# RPS23 – Small ribosomal subunit protein uS12, Bos taurus [Q3T199]

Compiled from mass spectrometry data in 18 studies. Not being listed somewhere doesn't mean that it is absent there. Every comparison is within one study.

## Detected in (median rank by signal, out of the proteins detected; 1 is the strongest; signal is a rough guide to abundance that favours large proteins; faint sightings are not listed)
- myoblasts	#89 of 4800 (1 study)
- granulosa cells	#250 of 4100 (1 study)
- MDBK cells	#250 of 3100 (1 study)
- MDBK cells (Bos taurus with Caprine alphaherpesvirus 1)	#260 of 3100 (1 study)
- soft palate epithelial cells (Bos taurus with Foot-and-mouth disease virus)	#260 of 2400 (1 study)
- submandibular gland	#400 of 3100 (1 study)
- cumulus cells	#580 of 2100 (1 study)
- anterior pituitary	#840 of 3800 (1 study)
- blastocyst	#620 of 2000 (1 study)
- milk somatic cells	#540 of 1500 (1 study)
- endometrial epithelial cells	#600 of 1700 (1 study)
- rumen epithelium	#1300 of 3000 (1 study)
- 4-6 cell embryo	#1000 of 1600 (1 study)
- peripheral blood lymphocytes	#1100 of 1900 (1 study)
- testis	#2100 of 4400 (1 study)
- arcuate nucleus	#2800 of 4300 (1 study)

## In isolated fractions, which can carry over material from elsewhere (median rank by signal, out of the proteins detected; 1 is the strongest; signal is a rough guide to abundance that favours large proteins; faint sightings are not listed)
- uterine fluid, extracellular vesicles	#150 of 1600 (2 studies, 140 to 170)

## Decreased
- estrous cycle day 8-12 vs day 5-7, in corpus luteum of German Fleckvieh dairy cows: 2.7× (n=8)

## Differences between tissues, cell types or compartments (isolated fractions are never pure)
- outer cortex region 1 vs outer cortex region 2, in insoluble fraction of lens cortex fiber cells from bovine lenses: 4.7× higher (n=4)